Title: pkn-1 (Protein Kinase N (PKN) homolog) in Caenorhabditis elegans

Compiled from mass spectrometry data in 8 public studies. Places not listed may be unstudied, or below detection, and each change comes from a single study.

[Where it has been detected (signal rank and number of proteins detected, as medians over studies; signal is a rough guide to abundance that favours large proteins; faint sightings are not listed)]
- young adult — no. 2100 of 5200 (2 studies, 1700 to 2500)
- whole animal — no. 3100 of 5500 (2 studies, 2700 to 3500)
- whole organism — no. 3600 of 5300 (1 study)

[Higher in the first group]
- day 6 vs day 0, wild type, in insoluble protein aggregates from Caenorhabditis elegans: 2x (n=3)
- ufd-3 mutant vs wild type, in whole Caenorhabditis elegans worms: 2.4x (n=3)
- day 15 vs day 1 of adulthood, wild type, in whole adult C. elegans worms: 3.4x (n=4)

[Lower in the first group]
- day 5 vs day 1 of adulthood, wild type, in whole adult C. elegans worms: 3.2x (n=4)

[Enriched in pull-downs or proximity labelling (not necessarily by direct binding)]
- Sip1 pull-down vs pre-immune serum control, at 37 °C, in antiserum co-immunoprecipitations from lysate of mixed-stage Caenorhabditis elegans worms: 9.3x (n=3)
- Hsp16.2 pull-down vs pre-immune serum control, at 37 °C, in antiserum co-immunoprecipitations from lysate of mixed-stage Caenorhabditis elegans worms: 10x (n=3)